**pcna, Proliferating cell nuclear antigen in Xenopus laevis**

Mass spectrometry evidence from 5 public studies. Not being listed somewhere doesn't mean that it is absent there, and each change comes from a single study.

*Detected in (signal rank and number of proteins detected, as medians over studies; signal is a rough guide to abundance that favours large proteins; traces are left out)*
• animal cap blastomeres — rank 160 of 740 (1 study)

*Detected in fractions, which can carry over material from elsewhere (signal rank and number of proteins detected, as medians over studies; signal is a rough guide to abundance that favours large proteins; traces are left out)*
• egg extract, chromatin — rank 54 of 1100 (3 studies, 19 to 56)

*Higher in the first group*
• UV-C irradiated DNA vs untreated DNA, in sperm chromatin re-isolated from Xenopus laevis egg extract: 13x (n=4)
• UV-C (2000 J/m2) treated vs untreated sperm chromatin, both in mock-depleted extract, in chromatin-bound proteins from sperm chromatin incubated in Xenopus laevis egg extract: 5.9x (n=4)

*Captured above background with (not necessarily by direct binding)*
• DNA beads vs control, in DNA-bead pull-downs from Xenopus laevis egg extract: 26x (n=4)